Protein content of human pancreatic islets isolated from surgically resected pancreas [1-291 of 4669]

Pancreatic islets were isolated from normal-appearing pancreatic tissue of non-diabetic patients having surgery for localized pancreatic lesions. After overnight recovery they were cultured for 24 h under control conditions, under glucolipotoxicity (high glucose plus palmitate, mimicking type 2 diabetes), or under glucolipotoxicity with GSK2606414, an inhibitor of the ER stress kinase PERK. This page combines all conditions to describe the islet preparation as a whole.

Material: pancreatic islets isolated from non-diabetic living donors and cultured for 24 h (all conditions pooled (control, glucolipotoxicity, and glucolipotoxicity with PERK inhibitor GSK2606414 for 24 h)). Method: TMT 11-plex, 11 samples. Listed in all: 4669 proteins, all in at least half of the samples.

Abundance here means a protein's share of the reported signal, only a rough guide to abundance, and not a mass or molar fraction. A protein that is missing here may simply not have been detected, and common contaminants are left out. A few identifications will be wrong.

KRT18 (Keratin, type I cytoskeletal 18): 0.78%
RRBP1 (Ribosome-binding protein 1): 0.76%
MYH9 (Myosin heavy chain 9): 0.75%
ANXA4 (Annexin A4): 0.68%
P4HB (Protein disulfide-isomerase): 0.68%
CPB1 (Carboxypeptidase B): 0.66%
HSPA5 (Endoplasmic reticulum chaperone BiP): 0.66%
PNLIP (Pancreatic triacylglycerol lipase): 0.55%
ACTA2 (Actin, aortic smooth muscle): 0.53%
HSP90B1 (Endoplasmin): 0.52%
PLEC (Plectin): 0.48%
EEF1A1 (Elongation factor 1-alpha 1): 0.47%
H1-4 (Histone H1.4): 0.47%
FLNB (Filamin-B): 0.46%
CEL (Bile salt-activated lipase): 0.44%
ANXA2 (Annexin): 0.44%
GOT2 (Aspartate aminotransferase, mitochondrial): 0.43%
GATM (Glycine amidinotransferase, mitochondrial): 0.43%
CPA1 (Carboxypeptidase A1): 0.42%
ACTN4 (Alpha-actinin-4): 0.41%
H2BC11 (Histone H2B type 1-J): 0.38%
COL6A3 (Collagen alpha-3(VI) chain): 0.38%
PDIA4 (Protein disulfide-isomerase A4): 0.38%
HSP90AB1 (Heat shock protein HSP 90-beta): 0.37%
RPS8 (Small ribosomal subunit protein eS8): 0.37%
FLNA (Filamin-A): 0.37%
ANXA5 (Annexin A5): 0.37%
PDIA2 (Protein disulfide-isomerase A2): 0.37%
PPIA (Peptidyl-prolyl cis-trans isomerase A): 0.34%
H4C1 (Histone H4): 0.34%
SPTAN1 (Spectrin alpha chain, non-erythrocytic 1): 0.34%
LMNA (Lamin A/C): 0.34%
EEF2 (Elongation factor 2): 0.34%
DSP (Desmoplakin): 0.32%
HSPA8 (Heat shock cognate 71 kDa protein): 0.32%
DYNC1H1 (Cytoplasmic dynein 1 heavy chain 1): 0.32%
RPS3 (Small ribosomal subunit protein uS3): 0.31%
EPHX1 (Epoxide hydrolase 1): 0.31%
AHNAK (Neuroblast differentiation-associated protein AHNAK): 0.3%
SPTBN1 (Spectrin beta chain, non-erythrocytic 1): 0.3%
USO1 (General vesicular transport factor p115): 0.3%
AMY2A (Pancreatic alpha-amylase): 0.29%
PDIA3 (Protein disulfide-isomerase): 0.29%
ATP5F1A (ATP synthase F(1) complex subunit alpha, mitochondrial): 0.28%
TUBA1C (Tubulin alpha chain): 0.28%
CPA2 (Carboxypeptidase A2): 0.28%
SND1 (Staphylococcal nuclease domain-containing protein 1): 0.28%
GAPDH (Glyceraldehyde-3-phosphate dehydrogenase): 0.27%
PPIB (Peptidyl-prolyl cis-trans isomerase B): 0.27%
HNRNPA2B1 (Heterogeneous nuclear ribonucleoproteins A2/B1): 0.26%
SLC25A5 (ADP/ATP translocase 2): 0.26%
HSPA9 (Stress-70 protein, mitochondrial): 0.26%
HSPD1 (60 kDa heat shock protein, mitochondrial): 0.25%
VCL (Vinculin): 0.25%
VCP (Transitional endoplasmic reticulum ATPase): 0.24%
TUBB4B (Tubulin beta-4B chain): 0.24%
SERPINB1 (Leukocyte elastase inhibitor): 0.24%
IQGAP2 (Ras GTPase-activating-like protein IQGAP2): 0.23%
RPS9 (Small ribosomal subunit protein uS4): 0.22%
ALDH1L2 (10-formyltetrahydrofolate dehydrogenase): 0.22%
ALDH1A1 (Aldehyde dehydrogenase 1A1): 0.22%
CCDC6 (Coiled-coil domain-containing protein 6): 0.22%
RPN1 (Dolichyl-diphosphooligosaccharide--protein glycosyltransferase subunit 1): 0.22%
HSPA1B (Heat shock 70 kDa protein 1B): 0.22%
CELA2A (Chymotrypsin-like elastase family member 2A): 0.22%
ENO1 (Alpha-enolase): 0.21%
ANXA6 (Annexin): 0.21%
YWHAE (14-3-3 protein epsilon): 0.21%
TLN1 (Talin-1): 0.21%
CALR (Calreticulin): 0.21%
ALDOA (Fructose-bisphosphate aldolase A): 0.21%
CLTC (Clathrin heavy chain): 0.21%
CANX (Calnexin): 0.21%
RPS27A (Ubiquitin-ribosomal protein eS31 fusion protein): 0.2%
PGK1 (Phosphoglycerate kinase 1): 0.2%
TKT (Transketolase): 0.2%
HDLBP (High density lipoprotein binding protein): 0.2%
RPL4 (Large ribosomal subunit protein uL4): 0.2%
RPS3A (Small ribosomal subunit protein eS1): 0.19%
NCL (Nucleolin): 0.18%
ATP5F1B (ATP synthase F(1) complex subunit beta, mitochondrial): 0.18%
RACK1 (Small ribosomal subunit protein RACK1): 0.18%
VIM (Vimentin): 0.18%
RPL35A (Large ribosomal subunit protein eL33): 0.18%
H3-3A (Histone H3.3): 0.18%
RPLP0 (Large ribosomal subunit protein uL10): 0.17%
RPL3 (Large ribosomal subunit protein uL3): 0.17%
MSN (Moesin): 0.17%
PKM (Pyruvate kinase): 0.17%
GLUD1 (Glutamate dehydrogenase 1, mitochondrial): 0.17%
TPI1 (Triosephosphate isomerase): 0.17%
HYOU1 (Hypoxia up-regulated protein 1): 0.17%
MDH2 (Malate dehydrogenase, mitochondrial): 0.17%
LRPPRC (Leucine rich pentatricopeptide repeat containing): 0.17%
RPS2 (Small ribosomal subunit protein uS5): 0.17%
EIF4A1 (Eukaryotic initiation factor 4A-I): 0.17%
GSTA2 (Glutathione S-transferase A2): 0.17%
RPL13A (Large ribosomal subunit protein uL13): 0.17%
PRKDC (DNA-dependent protein kinase catalytic subunit): 0.16%
IQGAP1 (Ras GTPase-activating-like protein IQGAP1): 0.16%
HSP90AA1 (Heat shock protein HSP 90-alpha): 0.16%
CALM2 (Calmodulin 2): 0.16%
PRDX4 (Peroxiredoxin-4): 0.16%
EEF1G (Elongation factor 1-gamma): 0.16%
STT3A (Dolichyl-diphosphooligosaccharide--protein glycosyltransferase subunit STT3A): 0.15%
RPL6 (Large ribosomal subunit protein eL6): 0.15%
CTNNA1 (Catenin alpha-1): 0.15%
PDIA6 (Protein disulfide-isomerase A6): 0.15%
RPS18 (Small ribosomal subunit protein uS13): 0.15%
H2BC13 (Histone H2B type 1-L): 0.15%
ACAT1 (Acetyl-CoA acetyltransferase, mitochondrial): 0.15%
CTRC (Chymotrypsin-C): 0.15%
COPA (Coatomer subunit alpha): 0.15%
PARK7 (Parkinson disease protein 7): 0.15%
CFL1 (Cofilin 1): 0.14%
RPS11 (Small ribosomal subunit protein uS17): 0.14%
REG1A (Lithostathine-1-alpha): 0.14%
CKAP4 (Cytoskeleton-associated protein 4): 0.14%
ABAT (4-aminobutyrate aminotransferase, mitochondrial): 0.14%
HNRNPC (Heterogeneous nuclear ribonucleoproteins C1/C2): 0.14%
CTSD (Cathepsin D): 0.14%
PGM1 (Phosphoglucomutase 1): 0.14%
PABPC4 (Polyadenylate-binding protein): 0.14%
HADHA (enoyl-CoA hydratase): 0.14%
LAMA2 (Laminin subunit alpha-2): 0.14%
PRSS3 (Trypsin-3): 0.14%
RAB1A (Ras-related protein Rab-1A): 0.13%
RPS16 (Small ribosomal subunit protein uS9): 0.13%
CELA3B (Chymotrypsin-like elastase family member 3B): 0.13%
FBN1 (Fibrillin-1): 0.13%
TPM1 (Tropomyosin 1): 0.13%
PHGDH (D-3-phosphoglycerate dehydrogenase): 0.13%
LMNB2 (Lamin-B2): 0.13%
MDH1 (Malate dehydrogenase, cytoplasmic): 0.13%
IDH2 (Isocitrate dehydrogenase [NADP], mitochondrial): 0.13%
HNRNPK (Heterogeneous nuclear ribonucleoprotein K): 0.13%
BCAP31 (B-cell receptor-associated protein 31): 0.13%
ATP1A1 (Sodium/potassium-transporting ATPase subunit alpha-1): 0.13%
ANXA3 (Annexin A3): 0.13%
LMAN1 (Protein ERGIC-53): 0.13%
ACO2 (Aconitase 2): 0.13%
SOD2 (Superoxide dismutase [Mn], mitochondrial): 0.13%
PRSS2 (Protease serine 2 preproprotein): 0.13%
RPL7 (Large ribosomal subunit protein uL30): 0.12%
TUFM (Elongation factor Tu, mitochondrial): 0.12%
ACTB (Actin beta): 0.12%
PHB2 (Prohibitin-2): 0.12%
PRDX2 (Peroxiredoxin-2): 0.12%
HSPG2 (Basement membrane-specific heparan sulfate proteoglycan core protein): 0.12%
HBB (Hemoglobin subunit beta): 0.12%
STIP1 (Stress-induced-phosphoprotein 1): 0.12%
PRDX1 (Peroxiredoxin-1): 0.12%
VARS1 (Valine--tRNA ligase): 0.12%
EIF3A (Eukaryotic translation initiation factor 3 subunit A): 0.12%
TAGLN2 (Transgelin-2): 0.12%
UBA1 (Ubiquitin-like modifier-activating enzyme 1): 0.12%
ALDH6A1 (Methylmalonate-semialdehyde/malonate-semialdehyde dehydrogenase [acylating], mitochondrial): 0.12%
NME1-NME2 (Nucleoside diphosphate kinase): 0.12%
LDHB (L-lactate dehydrogenase): 0.12%
COX4I1 (Cytochrome c oxidase subunit 4 isoform 1, mitochondrial): 0.12%
RPL18A (Large ribosomal subunit protein eL20): 0.12%
UQCRC2 (Cytochrome b-c1 complex subunit 2, mitochondrial): 0.12%
RPS19 (Small ribosomal subunit protein eS19): 0.12%
GPI (Glucose-6-phosphate isomerase): 0.12%
ANPEP (Aminopeptidase N): 0.11%
AARS1 (Alanine--tRNA ligase, cytoplasmic): 0.11%
RPS13 (Small ribosomal subunit protein uS15): 0.11%
ACADVL (Very long-chain specific acyl-CoA dehydrogenase, mitochondrial): 0.11%
LDHA (L-lactate dehydrogenase A chain): 0.11%
DDOST (Dolichyl-diphosphooligosaccharide--protein glycosyltransferase 48 kDa subunit): 0.11%
RPL13 (Large ribosomal subunit protein eL13): 0.11%
NNT (NAD(P) transhydrogenase, mitochondrial): 0.11%
ADH5 (Alcohol dehydrogenase class-3): 0.11%
PDCD6IP (Programmed cell death 6-interacting protein): 0.11%
DLD (Dihydrolipoyl dehydrogenase, mitochondrial): 0.11%
RPL5 (Large ribosomal subunit protein uL18): 0.11%
CCT8 (T-complex protein 1 subunit theta): 0.11%
SYNCRIP (Heterogeneous nuclear ribonucleoprotein Q): 0.11%
NUMA1 (Nuclear mitotic apparatus protein 1): 0.11%
MYH14 (Myosin-14): 0.11%
ITGB1 (Integrin beta): 0.11%
ERP29 (Endoplasmic reticulum resident protein 29): 0.11%
EPRS1 (Bifunctional glutamate/proline--tRNA ligase): 0.1%
SUCLG2 (Succinate--CoA ligase [GDP-forming] subunit beta, mitochondrial): 0.1%
EZR (Ezrin): 0.1%
EIF4G1 (Eukaryotic translation initiation factor 4 gamma 1): 0.1%
ACTN1 (Alpha-actinin-1): 0.1%
RPL8 (Large ribosomal subunit protein uL2): 0.1%
GANAB (Neutral alpha-glucosidase AB): 0.1%
MYL6 (Myosin light chain 6): 0.1%
YARS1 (Tyrosine--tRNA ligase, cytoplasmic): 0.1%
CLPS (Colipase): 0.1%
MTHFD1 (C-1-tetrahydrofolate synthase, cytoplasmic): 0.1%
SARDH (Sarcosine dehydrogenase, mitochondrial): 0.1%
GSTP1 (Glutathione S-transferase P): 0.1%
CCT3 (T-complex protein 1 subunit gamma): 0.1%
COL6A2 (Collagen alpha-2(VI) chain): 0.1%
AHCY (Adenosylhomocysteinase): 0.1%
HNRNPU (Heterogeneous nuclear ribonucleoprotein U): 0.1%
PEBP1 (Phosphatidylethanolamine-binding protein 1): 0.099%
GFPT1 (Glutamine--fructose-6-phosphate aminotransferase [isomerizing] 1): 0.098%
COL6A1 (Collagen alpha-1(VI) chain): 0.098%
RPN2 (Dolichyl-diphosphooligosaccharide--protein glycosyltransferase subunit 2): 0.098%
NPM1 (Nucleophosmin): 0.097%
IMMT (MICOS complex subunit MIC60): 0.097%
RPL34 (Large ribosomal subunit protein eL34): 0.095%
RPL26 (Large ribosomal subunit protein uL24): 0.095%
HNRNPA1 (Heterogeneous nuclear ribonucleoprotein A1): 0.094%
JUP (Junction plakoglobin): 0.094%
RPS10-NUDT3 (RPS10-NUDT3 readthrough): 0.094%
CELA3A (Chymotrypsin-like elastase family member 3A): 0.093%
NIBAN1 (Protein Niban 1): 0.093%
RPL28 (Large ribosomal subunit protein eL28): 0.093%
AKR1A1 (Aldo-keto reductase family 1 member A1): 0.092%
PPL (Periplakin): 0.092%
ETFB (Electron transfer flavoprotein subunit beta): 0.092%
HADHB (Trifunctional enzyme subunit beta, mitochondrial): 0.092%
PSAT1 (Phosphoserine aminotransferase): 0.091%
GP2 (Pancreatic secretory granule membrane major glycoprotein GP2): 0.091%
GDI2 (Rab GDP dissociation inhibitor beta): 0.09%
UTRN (Utrophin): 0.09%
TALDO1 (Transaldolase): 0.09%
DHX9 (ATP-dependent RNA helicase A): 0.09%
MYL12A (Myosin light chain 12A): 0.09%
LAMB1 (Laminin subunit beta-1): 0.09%
UGGT1 (UDP-glucose:glycoprotein glucosyltransferase 1): 0.09%
COPB2 (Coatomer subunit beta'): 0.089%
LAMC1 (Laminin subunit gamma-1): 0.089%
ACLY (ATP-citrate synthase): 0.089%
LRRC59 (Leucine-rich repeat-containing protein 59): 0.089%
NSF (Vesicle-fusing ATPase): 0.088%
KTN1 (Kinectin): 0.088%
ALDH18A1 (Delta-1-pyrroline-5-carboxylate synthase): 0.088%
IDH1 (Isocitrate dehydrogenase [NADP] cytoplasmic): 0.088%
SEC61A1 (SEC61 translocon subunit alpha 1): 0.087%
XRCC6 (X-ray repair cross-complementing protein 6): 0.087%
RPS4X (Small ribosomal subunit protein eS4, X isoform): 0.086%
PCK2 (Phosphoenolpyruvate carboxykinase [GTP], mitochondrial): 0.086%
ACAA2 (3-ketoacyl-CoA thiolase, mitochondrial): 0.084%
SRPRA (Signal recognition particle receptor subunit alpha): 0.084%
EIF5A (Eukaryotic translation initiation factor 5A): 0.084%
PRKCSH (Glucosidase 2 subunit beta): 0.083%
PCBP1 (Poly(rC)-binding protein 1): 0.083%
MVP (Major vault protein): 0.081%
CAND1 (Cullin-associated NEDD8-dissociated protein 1): 0.081%
CCT7 (T-complex protein 1 subunit eta): 0.081%
SFPQ (Splicing factor proline and glutamine rich): 0.08%
GCN1 (Stalled ribosome sensor GCN1): 0.079%
CAPN1 (Calpain-1 catalytic subunit): 0.079%
MYH10 (Myosin heavy chain 10): 0.078%
LMAN2 (Vesicular integral-membrane protein VIP36): 0.077%
CCT2 (T-complex protein 1 subunit beta): 0.077%
DARS1 (Aspartate--tRNA ligase, cytoplasmic): 0.077%
RPS28 (Small ribosomal subunit protein eS28): 0.077%
LMNB1 (Lamin-B1): 0.077%
GSN (Gelsolin): 0.076%
A0A0U1RRH7 (Histone H2A): 0.076%
YWHAG (14-3-3 protein gamma): 0.076%
RPL10A (Large ribosomal subunit protein uL1): 0.076%
RPL23A (Large ribosomal subunit protein uL23): 0.075%
PHB1 (Prohibitin 1): 0.075%
AFG3L2 (Mitochondrial inner membrane m-AAA protease component AFG3L2): 0.075%
TPR (Nucleoprotein TPR): 0.075%
RBP1 (Retinol binding protein 1): 0.074%
PARP1 (Poly [ADP-ribose] polymerase 1): 0.073%
XPNPEP1 (Xaa-Pro aminopeptidase 1): 0.073%
EEF1D (Eukaryotic translation elongation factor 1 delta): 0.073%
SERPINB6 (Serpin family B member 6): 0.073%
AKR7A2 (Aflatoxin B1 aldehyde reductase member 2): 0.073%
CS (Citrate synthase, mitochondrial): 0.073%
TARS1 (Threonine--tRNA ligase 1, cytoplasmic): 0.073%
RPL27 (Large ribosomal subunit protein eL27): 0.073%
SHMT2 (Serine hydroxymethyltransferase, mitochondrial): 0.073%
RPL10 (Large ribosomal subunit protein uL16): 0.072%
TBL2 (Transducin beta-like protein 2): 0.072%
HSD17B10 (3-hydroxyacyl-CoA dehydrogenase type-2): 0.072%
RPL24 (Large ribosomal subunit protein eL24): 0.072%
KARS1 (Lysine--tRNA ligase): 0.072%
LGALS4 (Galectin-4): 0.072%
LAMA5 (Laminin subunit alpha-5): 0.071%
EIF2S1 (Eukaryotic translation initiation factor 2 subunit 1): 0.071%
FARSB (Phenylalanine--tRNA ligase beta subunit): 0.071%
UFL1 (E3 UFM1-protein ligase 1): 0.071%
NONO (Non-POU domain containing octamer binding): 0.071%
MYO1B (Unconventional myosin-Ib): 0.071%
EIF2S3 (Eukaryotic translation initiation factor 2 subunit 3): 0.07%
PFN1 (Profilin-1): 0.07%
GOLGB1 (Golgin B1): 0.07%
RBMX (RNA-binding motif protein, X chromosome): 0.07%
GSR (Glutathione reductase, mitochondrial): 0.069%
EEF1B2 (Elongation factor 1-beta): 0.069%

Digestive enzymes such as carboxypeptidases A1, A2 and B, pancreatic lipase, bile salt-activated lipase and pancreatic amylase rank high, above any islet hormone, showing that acinar tissue was carried over and the material is less pure than its name suggests, as is common in islets isolated from small surgical specimens. ER folding machinery is also prominent, including BiP, endoplasmin and several protein disulfide-isomerases, which fits tissue dominated by secretory cells. Values are shares of total protein intensity, not absolute amounts. The replicates come from only seven donors, with islets from low-yield donors pooled.